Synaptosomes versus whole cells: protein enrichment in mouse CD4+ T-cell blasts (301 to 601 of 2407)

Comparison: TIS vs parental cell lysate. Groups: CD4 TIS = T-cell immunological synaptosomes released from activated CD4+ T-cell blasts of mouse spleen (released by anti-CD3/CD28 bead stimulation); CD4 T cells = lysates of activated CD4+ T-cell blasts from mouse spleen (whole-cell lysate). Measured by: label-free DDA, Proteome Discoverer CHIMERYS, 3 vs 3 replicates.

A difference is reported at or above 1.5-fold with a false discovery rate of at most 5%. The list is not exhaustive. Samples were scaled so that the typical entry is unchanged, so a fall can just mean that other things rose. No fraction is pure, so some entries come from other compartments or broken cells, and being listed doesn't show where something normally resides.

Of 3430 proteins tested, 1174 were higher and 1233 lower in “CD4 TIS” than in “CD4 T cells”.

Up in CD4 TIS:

| Gene | Accession | Fold change | Consistent replicates |
| --- | --- | --- | --- |
| Evi2b | Q8VD58 | 47-fold | 3/3 |
| Cnp | P16330 | 46-fold | 3/3 |
| Slc31a1 | Q8K211 | 46-fold | 3/3 |
| Tgfb1 | P04202 | 46-fold | 3/3 |
| Pttg1ip | Q8R143 | 46-fold | 3/3 |
| Dnajc5 | P60904 | 46-fold | 3/3 |
| Emb | P21995 | 45-fold | 3/3 |
| Ccm2 | Q8K2Y9 | 45-fold | 3/3 |
| Slc6a6 | O35316 | 44-fold | 3/3 |
| Tbc1d10c | Q8C9V1 | 44-fold | 3/3 |
| Kras | P32883 | 44-fold | 3/3 |
| Atp2b4 | Q6Q477 | 43-fold | 3/3 |
| Slc7a5 | Q9Z127 | 43-fold | 3/3 |
| Rftn1 | Q6A0D4 | 43-fold | 3/3 |
| Atp11c | Q9QZW0 | 42-fold | 3/3 |
| Rala | P63321 | 42-fold | 3/3 |
| Efr3a | Q8BG67 | 42-fold | 3/3 |
| Grk6 | O70293 | 42-fold | 3/3 |
| Lin7c | O88952 | 42-fold | 3/3 |
| Rab35 | Q6PHN9 | 42-fold | 3/3 |
| Csnk1g1 | Q8BTH8 | 41-fold | 3/3 |
| Cib1 | Q9Z0F4 | 41-fold | 3/3 |
| Slc2a3 | P32037 | 41-fold | 3/3 |
| Ccr7 | P47774 | 40-fold | 3/3 |
| Ddhd2 | Q80Y98 | 40-fold | 3/3 |
| Il2ra | P01590 | 40-fold | 3/3 |
| Bsg | P18572 | 39-fold | 3/3 |
| Plekho2 | Q8K124 | 39-fold | 3/3 |
| Golga7 | Q91W53 | 39-fold | 3/3 |
| Vrk3 | Q8K3G5 | 39-fold | 3/3 |
| Ppp1r9b | Q6R891 | 38-fold | 3/3 |
| Adgre5 | Q9Z0M6 | 38-fold | 3/3 |
| Tnfrsf4 | P47741 | 38-fold | 3/3 |
| Cd4 | P06332 | 38-fold | 3/3 |
| Thoc1 | Q8R3N6 | 37-fold | 3/3 |
| Rap2c | Q8BU31 | 37-fold | 3/3 |
| Rap2b | P61226 | 37-fold | 3/3 |
| Msn | P26041 | 37-fold | 3/3 |
| Skap1 | Q3UUV5 | 37-fold | 3/3 |
| Arrdc1 | Q99KN1 | 36-fold | 3/3 |
| Ubash3a | Q3V3E1 | 36-fold | 3/3 |
| Trpv2 | Q9WTR1 | 36-fold | 3/3 |
| Abcb1b | P06795 | 35-fold | 3/3 |
| Atp13a3 | Q5XF89 | 35-fold | 3/3 |
| Ly75 | Q60767 | 35-fold | 3/3 |
| Dip2b | Q3UH60 | 35-fold | 3/3 |
| Thy1 | P01831 | 35-fold | 3/3 |
| Nt5e | Q61503 | 35-fold | 3/3 |
| Ezr | P26040 | 34-fold | 3/3 |
| Slc4a7 | Q8BTY2 | 33-fold | 3/3 |
| Il1rap | Q61730 | 33-fold | 3/3 |
| Gna13 | P27601 | 33-fold | 3/3 |
| Osbpl5 | Q9ER64 | 33-fold | 3/3 |
| Ogn | Q62000 | 32-fold | 3/3 |
| L1cam | P11627 | 32-fold | 3/3 |
| Hycc1 | Q6P9N1 | 32-fold | 3/3 |
| Gnas | Q6R0H7 | 32-fold | 3/3 |
| Hbs1l | Q69ZS7 | 32-fold | 2/2 |
| Cd3e | P22646 | 32-fold | 3/3 |
| Cd5 | P13379 | 31-fold | 3/3 |
| Wasf2 | Q8BH43 | 31-fold | 3/3 |
| Itga3 | Q62470 | 31-fold | 3/3 |
| Cab39 | Q06138 | 31-fold | 3/3 |
| Arpc1a | Q9R0Q6 | 31-fold | 3/3 |
| Mug2 | P28666 | 31-fold | 3/3 |
| Gnb2 | P62880 | 31-fold | 3/3 |
| Ccr4 | P51680 | 31-fold | 3/3 |
| Ptp4a2 | O70274 | 31-fold | 3/3 |
| C3 | P01027 | 31-fold | 3/3 |
| Plscr1 | Q9JJ00 | 30-fold | 3/3 |
| Cldnd1 | Q9CQX5 | 30-fold | 3/3 |
| Slc1a5 | P51912 | 30-fold | 3/3 |
| Epb41l2 | O70318 | 30-fold | 3/3 |
| Il7r | P16872 | 30-fold | 3/3 |
| Itga4 | Q00651 | 29-fold | 3/3 |

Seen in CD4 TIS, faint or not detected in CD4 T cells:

| Gene | Accession | Replicates detected |
| --- | --- | --- |
| Lpp | Q8BFW7 | 3/3 |
| Mocs1 | Q5RKZ7 | 3/3 |
| Slc29a2 | Q61672 | 3/3 |
| Snx18 | Q91ZR2 | 3/3 |
| Tmem9b | Q9JJR8 | 3/3 |
| Scamp4 | Q9JKV5 | 3/3 |
| Stxbp5 | Q8K400 | 3/3 |
| Diaph2 | O70566 | 3/3 |
| Arhgap12 | Q8C0D4 | 3/3 |
| Yes1 | Q04736 | 3/3 |
| Tmem237 | Q3V0J1 | 3/3 |
| Igf1r | Q60751 | 3/3 |
| Blvrb | Q923D2 | 3/3 |
| Atp7a | Q64430 | 3/3 |
| Cd1d1 | P11609 | 3/3 |
| Gna12 | P27600 | 3/3 |
| Atp11a | P98197 | 3/3 |
| Grtp1 | Q9D3N8 | 3/3 |
| Lair1 | Q8BG84 | 3/3 |
| Cd55 | Q61475 | 3/3 |
| Ccr8 | P56484 | 3/3 |
| Fam234a | Q8C0Z1 | 3/3 |
| Mark3 | Q03141 | 3/3 |
| Insr | P15208 | 3/3 |
| Cdan1 | Q8CC12 | 3/3 |
| P06320 | P06320 | 3/3 |
| Adcy3 | Q8VHH7 | 3/3 |
| Gpsm2 | Q8VDU0 | 3/3 |
| Trappc12 | Q8K2L8 | 3/3 |
| Prag1 | Q571I4 | 3/3 |
| Nudt3 | Q9JI46 | 3/3 |
| Cmip | Q9D486 | 3/3 |
| Spred2 | Q924S7 | 3/3 |
| Srr | Q9QZX7 | 3/3 |
| Fbln1 | Q08879 | 3/3 |
| Tollip | Q9QZ06 | 3/3 |
| Abi2 | P62484 | 3/3 |
| Ydjc | Q14BV6 | 3/3 |
| Slc30a1 | Q60738 | 3/3 |
| Il27ra | O70394 | 3/3 |
| Abcg1 | Q64343 | 3/3 |
| Ptp4a1 | Q63739 | 3/3 |
| Slc5a6 | Q5U4D8 | 3/3 |
| Jup | Q02257 | 3/3 |
| Adam19 | O35674 | 3/3 |
| Serhl | Q9EPB5 | 3/3 |
| Mtss1 | Q8R1S4 | 3/3 |
| Peak1 | Q69Z38 | 3/3 |
| Strada | Q3UUJ4 | 3/3 |
| Pard6b | Q9JK83 | 3/3 |
| Ndc80 | Q9D0F1 | 3/3 |
| Slc12a6 | Q924N4 | 3/3 |
| Myadm | O35682 | 3/3 |
| Usp6nl | Q80XC3 | 3/3 |
| Tnfrsf14 | Q80WM9 | 3/3 |
| Gna15 | P30678 | 3/3 |
| Gpx3 | P46412 | 3/3 |
| Fhod1 | Q6P9Q4 | 3/3 |
| Eeig2 | Q8BQS4 | 3/3 |
| Tpcn1 | Q9EQJ0 | 3/3 |
| Hint3 | Q9CPS6 | 3/3 |
| Usp46 | P62069 | 3/3 |
| Actr3b | Q641P0 | 3/3 |
| Sppl2b | Q3TD49 | 3/3 |
| Arhgap27 | A2AB59 | 3/3 |
| Tmem50a | Q9CXL1 | 3/3 |
| Pacsin1 | Q61644 | 3/3 |
| Abhd17b | Q7M759 | 3/3 |
| Rxra | P28700 | 3/3 |
| Abcb1a | P21447 | 3/3 |
| Map2k5 | Q9WVS7 | 3/3 |
| Trat1 | Q3UU67 | 3/3 |
| Dmd | P11531 | 3/3 |
| Commd7 | Q8BG94 | 3/3 |
| Gng2 | P63213 | 3/3 |

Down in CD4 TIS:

| Gene | Accession | Fold change | Consistent replicates |
| --- | --- | --- | --- |
| U2af2 | P26369 | 18-fold | 3/3 |
| Lpcat3 | Q91V01 | 18-fold | 2/2 |
| Hnrnpab | Q99020 | 17-fold | 3/3 |
| Ints1 | Q6P4S8 | 17-fold | 2/2 |
| Mcm7 | Q61881 | 17-fold | 3/3 |
| Elavl1 | P70372 | 17-fold | 3/3 |
| Hp1bp3 | Q3TEA8 | 17-fold | 2/2 |
| Pck2 | Q8BH04 | 17-fold | 2/2 |
| Kif22 | Q3V300 | 17-fold | 3/3 |
| Farsb | Q9WUA2 | 17-fold | 3/3 |
| Sucla2 | Q9Z2I9 | 17-fold | 3/3 |
| Nup214 | Q80U93 | 16-fold | 2/2 |
| Ncl | P09405 | 16-fold | 3/3 |
| Hnrnpa1 | P49312 | 16-fold | 3/3 |
| Nsun2 | Q1HFZ0 | 16-fold | 3/3 |
| Nol10 | Q5RJG1 | 16-fold | 2/2 |
| Ndufa9 | Q9DC69 | 16-fold | 3/3 |
| Irf8 | P23611 | 16-fold | 2/2 |
| Api5 | O35841 | 16-fold | 3/3 |
| Acot9 | Q9R0X4 | 15-fold | 3/3 |
| Bcl2 | P10417 | 15-fold | 2/2 |
| Apex1 | P28352 | 15-fold | 2/2 |
| Sf3b2 | Q3UJB0 | 15-fold | 3/3 |
| Khsrp | Q3U0V1 | 15-fold | 3/3 |
| Trnt1 | Q8K1J6 | 15-fold | 3/3 |
| Dlat | Q8BMF4 | 15-fold | 3/3 |
| Ddx21 | Q9JIK5 | 15-fold | 3/3 |
| Acat1 | Q8QZT1 | 15-fold | 3/3 |
| Ifrd2 | Q9D8U0 | 14-fold | 2/2 |
| Sf3b1 | Q99NB9 | 14-fold | 3/3 |
| Sun2 | Q8BJS4 | 14-fold | 3/3 |
| Cbx3 | P23198 | 14-fold | 3/3 |
| Anp32e | P97822 | 14-fold | 3/3 |
| Hnrnpdl | Q9Z130 | 14-fold | 3/3 |
| H1-4 | P43274 | 13-fold | 3/3 |
| Set | Q9EQU5 | 13-fold | 3/3 |
| Pola1 | P33609 | 13-fold | 3/3 |
| Mtco2 | P00405 | 13-fold | 3/3 |
| Usp39 | Q3TIX9 | 13-fold | 2/2 |
| Oat | P29758 | 13-fold | 3/3 |
| Trap1 | Q9CQN1 | 13-fold | 3/3 |
| Hadha | Q8BMS1 | 13-fold | 3/3 |
| Ostc | Q78XF5 | 13-fold | 3/3 |
| DSCC1 | Q14AI0 | 13-fold | 2/2 |
| Thrap3 | Q569Z6 | 13-fold | 3/3 |
| Aifm1 | Q9Z0X1 | 13-fold | 3/3 |
| Suclg1 | Q9WUM5 | 13-fold | 3/3 |
| Acin1 | Q9JIX8 | 13-fold | 3/3 |
| Tmx3 | Q8BXZ1 | 13-fold | 2/2 |
| Eif6 | O55135 | 13-fold | 3/3 |
| Hnrnpul1 | Q8VDM6 | 12-fold | 3/3 |
| H1-2 | P15864 | 12-fold | 3/3 |
| Me2 | Q99KE1 | 12-fold | 3/3 |
| Npm1 | Q61937 | 12-fold | 3/3 |
| Pbrm1 | Q8BSQ9 | 12-fold | 3/3 |
| Nolc1 | E9Q5C9 | 12-fold | 2/2 |
| Mcm4 | P49717 | 12-fold | 3/3 |
| Lsg1 | Q3UM18 | 12-fold | 2/2 |
| Srp68 | Q8BMA6 | 12-fold | 3/3 |
| Hnrnpa3 | Q8BG05 | 12-fold | 3/3 |
| Smc1a | Q9CU62 | 12-fold | 3/3 |
| Uba3 | Q8C878 | 12-fold | 3/3 |
| Rrp9 | Q91WM3 | 12-fold | 2/2 |
| Hmgb2 | P30681 | 11-fold | 3/3 |
| Hnrnpa2b1 | O88569 | 11-fold | 3/3 |
| Snu13 | Q9D0T1 | 11-fold | 3/3 |
| Elp1 | Q7TT37 | 11-fold | 3/3 |
| Fus | P56959 | 11-fold | 3/3 |
| Exosc4 | Q921I9 | 11-fold | 3/3 |
| Hspe1 | Q64433 | 11-fold | 3/3 |
| Ubtf | P25976 | 11-fold | 3/3 |
| Serbp1 | Q9CY58 | 11-fold | 3/3 |
| Eif3d | O70194 | 11-fold | 3/3 |
| G3bp1 | P97855 | 11-fold | 3/3 |
| Hsd17b10 | O08756 | 11-fold | 3/3 |

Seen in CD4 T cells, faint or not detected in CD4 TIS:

| Symbol | Accession | Replicates detected |
| --- | --- | --- |
| Hdgfl2 | Q3UMU9 | 3/3 |
| Pcgf6 | Q99NA9 | 3/3 |
| Tomm70 | Q9CZW5 | 3/3 |
| Exosc1 | Q9DAA6 | 3/3 |
| Polr2g | P62488 | 3/3 |
| Lars2 | Q8VDC0 | 3/3 |
| Ppil4 | Q9CXG3 | 3/3 |
| Usp19 | Q3UJD6 | 3/3 |
| Rbm10 | Q99KG3 | 3/3 |
| Tti2 | Q8BGV4 | 3/3 |
| Cirbp | P60824 | 3/3 |
| Utp11 | Q9CZJ1 | 3/3 |
| Frg1 | P97376 | 3/3 |
| Tcof1 | O08784 | 3/3 |
| Cstf1 | Q99LC2 | 3/3 |
| Ilkap | Q8R0F6 | 3/3 |
| Chaf1b | Q9D0N7 | 3/3 |
| Poldip2 | Q91VA6 | 3/3 |
| Mrpl21 | Q9D1N9 | 3/3 |
| Kif20a | P97329 | 3/3 |
| Dbi | P31786 | 3/3 |
| Bud23 | Q9CY21 | 3/3 |
| Rbm42 | Q91V81 | 3/3 |
| Lsm4 | Q9QXA5 | 3/3 |
| Mrps27 | Q8BK72 | 3/3 |
| Foxp1 | P58462 | 3/3 |
| Thap11 | Q9JJD0 | 3/3 |
| Ncbp2 | Q9CQ49 | 3/3 |
| Aldh1b1 | Q9CZS1 | 3/3 |
| Nin | Q61043 | 3/3 |
| Morf4l1 | P60762 | 3/3 |
| Cggbp1 | Q8BHG9 | 3/3 |
| Mtpap | Q9D0D3 | 3/3 |
| Ndufc2 | Q9CQ54 | 3/3 |
| Helb | Q6NVF4 | 3/3 |
| Ube2s | Q921J4 | 3/3 |
| Tubb6 | Q922F4 | 3/3 |
| Snrpb2 | Q9CQI7 | 3/3 |
| Sepsecs | Q6P6M7 | 3/3 |
| Cdk7 | Q03147 | 3/3 |
| Ciapin1 | Q8WTY4 | 3/3 |
| Zc3h18 | Q0P678 | 3/3 |
| Fmr1 | P35922 | 3/3 |
| Wdr76 | A6PWY4 | 3/3 |
| Nup188 | Q6ZQH8 | 3/3 |
| Sgpp1 | Q9JI99 | 3/3 |
| Pdcd5 | P56812 | 3/3 |
| Eif2b1 | Q99LC8 | 3/3 |
| Mrpl1 | Q99N96 | 3/3 |
| Nipsnap1 | O55125 | 3/3 |
| Ccnk | O88874 | 3/3 |
| Fam98a | Q3TJZ6 | 3/3 |
| Ints5 | Q8CHT3 | 3/3 |
| Ddx49 | Q4FZF3 | 3/3 |
| Iws1 | Q8C1D8 | 3/3 |
| Ndufs5 | Q99LY9 | 3/3 |
| Luc7l | Q9CYI4 | 3/3 |
| Acsl1 | P41216 | 3/3 |
| Mrps15 | Q9DC71 | 3/3 |
| Dnaja3 | Q99M87 | 3/3 |
| Ppp4r2 | Q0VGB7 | 3/3 |
| Rsl24d1 | Q99L28 | 3/3 |
| Ndufb4 | Q9CQC7 | 3/3 |
| Mix23 | Q8R3Q6 | 3/3 |
| Polr1f | Q78WZ7 | 3/3 |
| Prrc1 | Q3UPH1 | 3/3 |
| Mcl1 | P97287 | 3/3 |
| Utp25 | Q8BTT6 | 3/3 |
| Asf1b | Q9DAP7 | 3/3 |
| Ppil2 | Q9D787 | 3/3 |
| Pcyox1 | Q9CQF9 | 3/3 |
| Chd8 | Q09XV5 | 3/3 |
| Gbe1 | Q9D6Y9 | 3/3 |
| Nup35 | Q8R4R6 | 3/3 |
| Ndufv2 | Q9D6J6 | 3/3 |
| Slbp | P97440 | 3/3 |